Title: BP3001 (Esterase), Bordetella pertussis

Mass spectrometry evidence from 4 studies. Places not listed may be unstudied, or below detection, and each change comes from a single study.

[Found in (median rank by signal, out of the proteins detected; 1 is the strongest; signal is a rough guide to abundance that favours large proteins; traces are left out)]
- cultured cells	no. 1000 of 1500 (3 studies, 870 to 1100)

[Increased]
- Bordetella pertussis Tohama I cultured in Steiner-Scholte medium | iron-depleted vs iron-replete medium, wild type | quantified only in WT iron-depleted (n=4)
- Bordetella pertussis Tohama I cultured in Steiner-Scholte medium | iron-depleted vs iron-replete medium, hfq mutant | quantified only in hfq mutant iron-depleted (n=4)